Title: Fjoh_1560, SusC-like TonB-dependent receptor in Flavobacterium johnsoniae [A5FJN2]

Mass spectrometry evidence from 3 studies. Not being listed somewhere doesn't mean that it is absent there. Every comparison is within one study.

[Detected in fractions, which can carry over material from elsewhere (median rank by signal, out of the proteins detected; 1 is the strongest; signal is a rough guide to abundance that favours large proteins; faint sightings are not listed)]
- cultured cells, outer membrane — #18 of 1800 (1 study)
- cultured cells, soluble fraction — #78 of 2400 (1 study)
- cultured cells, membranes — #100 of 1700 (2 studies, 25 to 180)
- cultured cells, culture medium — #120 of 1200 (1 study)

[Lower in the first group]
- lolB1 deletion vs wild type [outer membrane fraction of Flavobacterium johnsoniae UW101 grown in CYE medium]: 7.6-fold (n=5)
- BamA depletion (aTC removed 6 h) vs BamA induced (with aTC) [membranes of Flavobacterium johnsoniae UW101 bamA depletion strain grown in CYE medium]: 2.4-fold (n=3)